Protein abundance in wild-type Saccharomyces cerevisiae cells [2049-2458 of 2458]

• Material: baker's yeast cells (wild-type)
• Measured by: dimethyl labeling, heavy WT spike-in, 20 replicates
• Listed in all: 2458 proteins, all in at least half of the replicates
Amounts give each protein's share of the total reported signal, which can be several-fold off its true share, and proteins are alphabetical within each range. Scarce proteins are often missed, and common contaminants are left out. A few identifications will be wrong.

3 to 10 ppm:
Aminodeoxychorismate synthase (ABZ1); Aminodeoxychorismate lyase (ABZ2); Glucan endo-1,3-beta-D-glucosidase 2 (ACF2); Mitochondrial inner membrane m-AAA protease component YTA10 (AFG3); Protein AIM2 (AIM2); Alpha-1,3/1,6-mannosyltransferase ALG2 (ALG2); DNA damage tolerance protein RHC31 (AOS1); Sterol O-acyltransferase 1 (ARE1); Autophagy-related protein 18 (ATG18); Iron-sulfur clusters transporter ATM1, mitochondrial (ATM1); Inositol phosphorylceramide synthase catalytic subunit AUR1 (AUR1); Leu/Val/Ile amino-acid permease (BAP2); Bud emergence protein 1 (BEM1); BolA-like protein 3 (BOL3); Pre-mRNA-splicing helicase BRR2 (BRR2); Bud site selection protein 14 (BUD14).
Bud site selection protein 3 (BUD3); Protein CAF40 (CAF40); Cell division control protein 24 (CDC24); Chitin synthase 1 (CHS1); mRNA cleavage and polyadenylation factor CLP1 (CLP1); Calcium/calmodulin-dependent protein kinase I (CMK1); Conserved oligomeric Golgi complex subunit 6 (COG6); MIOREX complex component 2 (COQ11); Ubiquinone biosynthesis monooxygenase COQ6, mitochondrial (COQ6); Ubiquinone biosynthesis protein COQ9, mitochondrial (COQ9); Cytochrome c oxidase assembly protein COX14 (COX14); Heme A synthase COX15 (COX15); DNA polymerase alpha-binding protein (CTF4); Cytokinesis protein 3 (CYK3); DASH complex subunit DAD1 (DAD1); DASH complex subunit DAM1 (DAM1).
Putative uridine kinase DAS2 (DAS2); CTP-dependent diacylglycerol kinase 1 (DGK1); DOA4-independent degradation protein 4 (DID4); Protein DOS2 (DOS2); Protein transport protein DSL1 (DSL1); tRNA-dihydrouridine(16/17) synthase [NAD(P)(+)] (DUS1); Chromatin modification-related protein EAF3 (EAF3); Protein-lysine N-methyltransferase EFM4 (EFM4); Ergosterol biosynthetic protein 28 (ERG28); Lanosterol synthase ERG7 (ERG7); Mitochondrial FAD-linked sulfhydryl oxidase ERV1 (ERV1); Exocyst complex component EXO70 (EXO70); Long-chain-fatty-acid--CoA ligase 3 (FAA3); Formate dehydrogenase 1 (FDH1/YPL276W); Silencing boundary-establishment protein FUB1 (FUB1); Glycerophosphocholine phosphodiesterase GDE1 (GDE1).
Glucose N-acetyltransferase 1 (GNT1); GPN-loop GTPase 3 (GPN3); Glycerol-3-phosphate O-acyltransferase 2 (GPT2); Glutaredoxin-8 (GRX8); GTP-binding protein GTR2 (GTR2); Glutathione transferase 3 (GTT3); Protein HBT1 (HBT1); Protoporphyrinogen oxidase (HEM14); Histidine permease (HIP1); 3-hydroxy-3-methylglutaryl-coenzyme A reductase 2 (HMG2); Histidine protein methyltransferase 1 (HPM1); THO complex subunit HPR1 (HPR1); RING-box protein HRT1 (HRT1); Ino eighty subunit 4 (IES4); Elongator complex protein 5 (IKI1); Sugar utilization regulatory protein IMP2 (IMP2').
F(1)-ATPase inhibitor IF(1), mitochondrial (INH1); J-type co-chaperone JAC1, mitochondrial (JAC1); Serine/threonine-protein kinase KSP1 (KSP1); Protein KTI12 (KTI12); Mannosyltransferase KTR6 (KTR6); DNA replication licensing factor MCM2 (MCM2); ATP-dependent permease MDL2, mitochondrial (MDL2); Methylenetetrahydrofolate reductase 2 (MET13); THO complex subunit MFT1 (MFT1); Mitochondrial inner membrane i-AAA protease supercomplex subunit MGR1 (MGR1); Regulatory protein MIG1 (MIG1); Aspartic proteinase MKC7 (MKC7); Small ribosomal subunit protein mS27 (MRP13); Small ribosomal subunit protein uS2m (MRP4); Large ribosomal subunit protein uL1m (MRPL1); Large ribosomal subunit protein uL30m (MRPL33).
Small ribosomal subunit protein bS16m (MRPS16); Small ribosomal subunit protein uS17m (MRPS17); Meiotic sister-chromatid recombination protein 3 (MSC3); Protein MSN5 (MSN5); Sorting nexin MVP1 (MVP1); Myosin-1 (MYO1); Myosin-4 (MYO4); RNA-binding protein NAB6 (NAB6); Cytosolic Fe-S cluster assembly factor NBP35 (NBP35); Nucleoporin NDC1 (NDC1); Endosomal/prevacuolar sodium/hydrogen exchanger (NHX1); NAD(P)H-hydrate epimerase (NNR1); Ribosome biogenesis protein NSA1 (NSA1); Lysophospholipase NTE1 (NTE1); Protein OPI10 (OPI10); Oligopeptide transporter 1 (OPT1).
Sister chromatid cohesion protein PDS5 (PDS5); Carboxypeptidase Y-deficient protein 8 (PEP8); Regulatory protein PHO2 (PHO2); Repressible acid phosphatase (PHO5); Cyclin-dependent protein kinase PHO85 (PHO85); Protein interacting with Hsp90 1 (PIH1); CDP-diacylglycerol--inositol 3-phosphatidyltransferase (PIS1); V-type ATPase assembly factor PKR1 (PKR1); Proteasome chaperone 4 (POC4); Pore membrane protein of 33 kDa (POM33); NADH kinase POS5, mitochondrial (POS5); Protein PSP1 (PSP1); Cytochrome b-c1 complex subunit 10, mitochondrial (QCR10); Protein farnesyltransferase/geranylgeranyltransferase type-1 subunit alpha (RAM2); Ribosomal lysine N-methyltransferase 1 (RKM1); DNA-directed RNA polymerases I, II, and III subunit RPABC5 (RPB10).
DNA-directed RNA polymerase II subunit RPB7 (RPB7); DNA-directed RNA polymerase III subunit RPC7 (RPC31); Ubiquitin-ribosomal protein eL40A fusion protein (RPL40A/RPL40B/UBI4); Ribosomal RNA-processing protein 7 (RRP7); Small ribosomal subunit protein mS46 (RSM28); Ras-related protein RSR1 (RSR1); Restriction of telomere capping protein 5 (RTC5); Probable serine/threonine-protein kinase RTK1 (RTK1); Regulator of Ty1 transposition protein 107 (RTT107); COMPASS component SDC1 (SDC1); Protein transport protein SEC1 (SEC1); SET domain-containing protein 3 (SET3); Transcription factor SKN7 (SKN7); Protein SLG1 (SLG1); Pre-mRNA-splicing factor SNU114 (SNU114); Sorting nexin-4 (SNX4).
Mediator of RNA polymerase II transcription subunit 20 (SRB2); Mediator of RNA polymerase II transcription subunit 17 (SRB4); General transcription and DNA repair factor IIH subunit SSL1 (SSL1); Guanine nucleotide-binding protein subunit gamma (STE18); F(1)-ATPase inhibitor STF1, mitochondrial (STF1); Protein STU2 (STU2); Threonylcarbamoyl-AMP synthase (SUA5); Transcription initiation factor TFIID subunit 2 (TAF2); SAGA complex/transcription factor TFIID complex subunit TAF9 (TAF9); NADPH-dependent diflavin oxidoreductase 1 (TAH18); Transcription initiation factor IIE subunit beta (TFA2); Transcription initiation factor IIF subunit beta (TFG2); Transcription initiation factor IIA large subunit (TOA1); Transcription initiation factor IIA subunit 2 (TOA2); Uncharacterized membrane protein TOS7 (TOS7); tRNA (guanine(9)-N1)-methyltransferase (TRM10).
tRNA (cytidine(32)/guanosine(34)-2'-O)-methyltransferase (TRM7); Trafficking protein particle complex subunit 33 (TRS33); 3-ketodihydrosphingosine reductase TSC10 (TSC10); Golgi apparatus membrane protein TVP23 (TVP23); UBX domain-containing protein 5 (UBX5); UBX domain-containing protein 7 (UBX7); Ribosome biogenesis protein UTP30 (UTP30); Vacuolar morphogenesis protein 6 (VAM6); Vacuolar calcium ion transporter (VCX1); V-type proton ATPase subunit c'' (VMA16); Vacuolar ATPase assembly protein VMA22 (VMA22); tRNA endonuclease VMS1 (VMS1); Low affinity vacuolar monovalent cation/H(+) antiporter (VNX1); Vacuolar protein sorting-associated protein 27 (VPS27); Vacuolar protein sorting-associated protein 75 (VPS75); Vacuolar protein sorting-associated protein 9 (VPS9).
Xanthine phosphoribosyltransferase 1 (XPT1); Uncharacterized protein YDR391C (YDR391C); Uncharacterized protein YGR117C (YGR117C); Uncharacterized RNA-binding protein YGR250C (YGR250C); Uncharacterized protein YGR266W (YGR266W); Uncharacterized isomerase YHI9 (YHI9); MIP18 family protein YHR122W (YHR122W); Uncharacterized protein YHR138C (YHR138C); Protein YIP5 (YIP5); Uncharacterized protein YJR142W (YJR142W); Uncharacterized protein YLR363W-A (YLR363W-A); Uncharacterized protein YMR130W (YMR130W); Alpha-ketoglutarate dehydrogenase subunit 4, mitochondrial (YMR31); Putative methyltransferase YMR310C (YMR310C); Uncharacterized WD repeat-containing protein YNL035C (YNL035C); Uncharacterized vacuolar membrane protein YNL115C (YNL115C).
Uncharacterized protein YPL067C (YPL067C); Uncharacterized protein YPR063C (YPR063C); Dilute domain-containing protein YPR089W (YPR089W); GTP-binding protein YPT32/YPT11 (YPT32); GTP-binding protein YPT6 (YPT6); ATPase histone chaperone YTA7 (YTA7); Zinc-regulated GTPase metalloprotein activator 1 (ZNG1).

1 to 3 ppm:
Aspartate aminotransferase, mitochondrial (AAT1); Assembly-complementing factor 4 (ACF4); Apoptosis-inducing factor 1 (AIF1); Altered inheritance of mitochondria protein 3 (AIM3); Altered inheritance of mitochondria protein 36, mitochondrial (AIM36); Chitobiosyldiphosphodolichol beta-mannosyltransferase (ALG1); GDP-Man:Man(3)GlcNAc(2)-PP-Dol alpha-1,2-mannosyltransferase (ALG11); Dol-P-Man:Man(7)GlcNAc(2)-PP-Dol alpha-1,6-mannosyltransferase (ALG12); Inactive alanine aminotransferase (ALT2); AP-1 complex subunit gamma-1 (APL4); Transaminated amino acid decarboxylase (ARO10); Nucleoporin ASM4 (ASM4); GTPase-activating protein BEM3 (BEM3); Nuclear fusion protein BIK1 (BIK1); Protein BIM1 (BIM1); Protein BNI1 (BNI1); BEM1-interacting protein 2 (BOI2); Bud site selection protein 4 (BUD4); Ubiquitin ligase-binding protein BUL1 (BUL1).
Transcription factor BYE1 (BYE1); 5-demethoxyubiquinone hydroxylase, mitochondrial (CAT5); Serine/threonine-protein kinase CLA4 (CLA4); Conserved oligomeric Golgi complex subunit 1 (COG1); Conserved oligomeric Golgi complex subunit 4 (COG4); Conserved oligomeric Golgi complex subunit 8 (COG8); Hexaprenyl pyrophosphate synthase, mitochondrial (COQ1); Cholinephosphotransferase 1 (CPT1); 2-acyl-1-lysophosphatidylinositol acyltransferase (CST26); CTD kinase subunit alpha (CTK1); RQC trigger complex subunit CUE3 (CUE3); Copper metallothionein 1-2 (CUP1-2/CUP1-1); Adenylate cyclase (CYR1); Cell cycle protein kinase DBF2 (DBF2); Deoxycytidylate deaminase (DCD1); tRNA pseudouridine(38/39) synthase (DEG1); Mannan endo-1,6-alpha-mannosidase DFG5 (DFG5); Dihydrofolate reductase (DFR1); Dicarboxylic amino acid permease (DIP5).
Dynein light chain 1, cytoplasmic (DYN2); Protein ECM21 (ECM21); Ethanolamine-phosphate cytidylyltransferase (ECT1); Probable oxidoreductase ENV9 (ENV9); C-4 methylsterol oxidase ERG25 (ERG25); ER-localized J domain-containing protein 5 (ERJ5); Protein ERP4 (ERP4); Exocyst complex component EXO84 (EXO84); 5-formyltetrahydrofolate cyclo-ligase (FAU1); Fructose-2,6-bisphosphatase (FBP26); RNA polymerase II subunit A C-terminal domain phosphatase (FCP1); Pre-mRNA polyadenylation factor FIP1 (FIP1); Fork head protein homolog 1 (FKH1); Flavin carrier protein 1 (FLC1); Uncharacterized mitochondrial membrane protein FMP10 (FMP10); Folic acid synthesis protein FOL1 (FOL1); Family of serine hydrolases 2 (FSH2); Glycosylphosphatidylinositol anchor biosynthesis protein 11 (GPI11); Probable GTPase-activating protein GYL1 (GYL1).
Histone acetyltransferase type B catalytic subunit (HAT1); Histone deacetylase HDA1 (HDA1); Uroporphyrinogen-III synthase (HEM4); Histidinol-phosphatase (HIS2); Protein YPR117W (HOB2); Histone deacetylase HOS3 (HOS3); D-amino-acid N-acetyltransferase HPA3 (HPA3); Ino eighty subunit 1 (IES1); Large ribosomal subunit protein bL19m (IMG1); Probable alcohol acetyltransferase (IMO32); Inositol monophosphatase 1 (INM1); ISWI one complex protein 2 (IOC2); ISWI chromatin-remodeling complex ATPase ISW2 (ISW2); Myo-inositol transporter 1 (ITR1); Serine/threonine protein kinase KIN1 (KIN1); Killer toxin-resistance protein 5 (KRE5); Mitogen-activated protein kinase KSS1 (KSS1); N-alpha-acetyltransferase 30 (MAK3); Malonyl CoA-acyl carrier protein transacylase, mitochondrial (MCT1).
Methylthioribulose-1-phosphate dehydratase (MDE1); Mitochondrial distribution and morphology protein 35 (MDM35); Mediator of RNA polymerase II transcription subunit 4 (MED4); Mediator of RNA polymerase II transcription subunit 6 (MED6); Sulfate adenylyltransferase (MET3); DBF2 kinase activator protein MOB1 (MOB1); Protein MON2 (MON2); Protein MPE1 (MPE1); Large ribosomal subunit protein uL15m (MRPL10); Large ribosomal subunit protein uL10m (MRPL11); Large ribosomal subunit protein mL38 (MRPL35); Small ribosomal subunit protein uS9m (MRPS9); Meiotic sister-chromatid recombination protein 6, mitochondrial (MSC6); Tryptophan--tRNA ligase, mitochondrial (MSW1); mRNA transport regulator MTR2 (MTR2); High-affinity methionine permease (MUP1); Protein NBA1 (NBA1); NAP1-binding protein 2 (NBP2); Nitrogen permease reactivator protein (NPR1).
NAD-capped RNA hydrolase NPY1 (NPY1); Protease A inhibitor 3 (PAI3); Poly(A) RNA polymerase protein 2 (PAP2); Protein PBN1 (PBN1); Protein PCF11 (PCF11); PHO85 cyclin-6 (PCL6); Choline-phosphate cytidylyltransferase (PCT1); Protein PDC2 (PDC2); Pyruvate decarboxylase isozyme 2 (PDC5); Peroxisomal membrane protein PEX30 (PEX30); Vacuolar membrane protease (PFF1); Mediator of RNA polymerase II transcription subunit 3 (PGD1); Low-affinity phosphate transporter PHO90 (PHO90); Calcium-transporting ATPase 2 (PMC1); DNA polymerase delta catalytic subunit (POL3); Endopolyphosphatase (PPN1); Pheromone-regulated membrane protein 8 (PRM8/PRM9); Pre-mRNA-splicing factor PRP11 (PRP11); Pre-mRNA-splicing factor 8 (PRP8).
Phosphatase PSR1 (PSR1); Protein PTI1 (PTI1); Pyruvate kinase 2 (PYK2); DNA repair protein RAD51 (RAD51); Recyclin-1 (RCY1); Respiratory growth induced protein 1 (RGI1); Mediator of RNA polymerase II transcription subunit 14 (RGR1); Chromatin assembly factor 1 subunit A (RLF2); Ribonuclease H2 subunit B (RNH202); Ribonuclease 3 (RNT1); DNA-directed RNA polymerase III subunit RPC10 (RPC11); Small ribosomal subunit protein mS29 (RSM23); RNA polymerase II subunit B1 CTD phosphatase RTR1 (RTR1); UBA domain-containing protein RUP1 (RUP1); Protein SAN1 (SAN1); SIT4-associating protein SAP155 (SAP155); SIT4-associating protein SAP185 (SAP185); Succinate dehydrogenase assembly factor 2, mitochondrial (SDH5); Transcriptional regulatory protein SDS3 (SDS3).
Exocyst complex component SEC10 (SEC10); Signal peptidase complex catalytic subunit SEC11 (SEC11); Guanine nucleotide-exchange factor SEC12 (SEC12); Exocyst complex component SEC15 (SEC15); Histone-lysine N-methyltransferase, H3 lysine-36 specific (SET2); Protein SGM1 (SGM1); High osmolarity signaling protein SHO1 (SHO1); Small nuclear ribonucleoprotein Sm D2 (SMD2); Small nuclear ribonucleoprotein Sm D3 (SMD3); tRNA-dihydrouridine(20) synthase [NAD(P)+] (SMM1); Protein SNA4 (SNA4); Sorting nexin-3 (SNX3); Kinetochore protein SPC24 (SPC24); Signal peptidase complex subunit 3 (SPC3); SAGA complex subunit SPT8 (SPT8); Lethal(2) giant larvae protein homolog SRO7 (SRO7); General transcription and DNA repair factor IIH helicase/translocase subunit XPB/SSL2 (SSL2); RNA polymerase II subunit A C-terminal domain phosphatase SSU72 (SSU72); V-type proton ATPase subunit a, Golgi isoform (STV1).
SWI/SNF chromatin-remodeling complex subunit SWI1 (SWI1); Protein SYG1 (SYG1); Transcription initiation factor TFIID subunit 1 (TAF1); Transcription initiation factor TFIID subunit 4 (TAF4); Cell division cycle protein CDT1 (TAH11); Probable ATP-dependent kinase TDA10 (TDA10); Transcription initiation factor IIE subunit alpha (TFA1); General transcription and DNA repair factor IIH subunit TFB1 (TFB1); Transcription factor tau 95 kDa subunit (TFC1); THO complex subunit 2 (THO2); t-SNARE affecting a late Golgi compartment protein 1 (TLG1); Serine/threonine-protein kinase TOR1 (TOR1); Polyamine transporter 1 (TPO1); tRNA (guanine(10)-N(2))-methyltransferase (TRM11); tRNA (32-2'-O)-methyltransferase regulator TRM732 (TRM732); Trafficking protein particle complex II-specific subunit 130 (TRS130); Transposon Ty1-GR1 Gag polyprotein (TY1A-GR1/TY1A-ML2/TY1A-LR3/…); Ubiquitin carboxyl-terminal hydrolase 12 (UBP12); Uridine kinase (URK1).
Vacuole morphology and inheritance protein 14 (VAC14); Protein VHS2 (VHS2); Vacuolar import and degradation protein 22 (VID22); V0 assembly protein 1 (VOA1); Vacuolar protein sorting-associated protein 17 (VPS17); Vacuolar protein sorting-associated protein 54 (VPS54); Vacuolar transporter chaperone complex subunit 1 (VTC1); Protein WHI4 (WHI4); Transcriptional modulator WTM2 (WTM2); AP-1-like transcription factor YAP1 (YAP1); Uncharacterized protein YFR016C (YFR016C); Uncharacterized protein YHR097C (YHR097C); Putative glutamine amidotransferase YLR126C (YLR126C); Carrier protein YMC2, mitochondrial (YMC2); Type 1 phosphatases regulator YPI1 (YPI1); Uncharacterized protein YPL245W (YPL245W); Cargo-transport protein YPP1 (YPP1); Uncharacterized TLC domain-containing protein YPR114W (YPR114W); Endoribonuclease YSH1 (YSH1).

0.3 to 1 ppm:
Protein AFG1 (AFG1); Arginyl-tRNA--protein transferase 1 (ATE1); Autophagy-related protein 3 (ATG3); BEM1-interacting protein 1 (BOI1); E3 ubiquitin-protein ligase DMA2 (DMA2); Silent chromatin protein ESC1 (ESC1); Protein IVY1 (IVY1); Importin subunit beta-5 (KAP114); Protein MLP2 (MLP2); Small ribosomal subunit protein bS6m (MRP17); Small ribosomal subunit protein bS1m (MRP51); Large ribosomal subunit protein bL9m (MRPL50); Morphogenesis-related protein MSB1 (MSB1); Protein MSO1 (MSO1); Phosphate system positive regulatory protein PHO4 (PHO4); Serine/threonine-protein kinase PSK1 (PSK1); Respiratory supercomplex factor 1, mitochondrial (RCF1); 25S rRNA (cytosine(2278)-C(5))-methyltransferase (RCM1); RFX-like DNA-binding protein RFX1 (RFX1); Serine/threonine-protein kinase RIM11/MSD1 (RIM11); pH-response regulator protein palA/RIM20 (RIM20); Chromatin structure-remodeling complex subunit RSC1 (RSC1); Small ribosomal subunit protein bS18m (RSM18).
SAGA complex subunit SGF73 (SGF73); SNF1 protein kinase subunit beta-1 (SIP1); Suppressor of lethality of KEX2 GAS1 double null mutant protein 1 (SKG1); Protein STE12 (STE12); Protein THP3 (THP3); Transcriptional regulatory protein TOD6 (TOD6); Syntaxin UFE1 (UFE1); Growth regulation protein (WHI2); Uncharacterized membrane protein YCR061W (YCR061W); UPF0659 protein YMR090W (YMR090W); Uncharacterized protein YOR238W (YOR238W).

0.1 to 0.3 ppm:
ADP-ribosylation factor 3 (ARF3); SWI/SNF chromatin-remodeling complex subunit SNF5 (SNF5).

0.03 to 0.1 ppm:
GTPase-activating protein SAC7 (SAC7).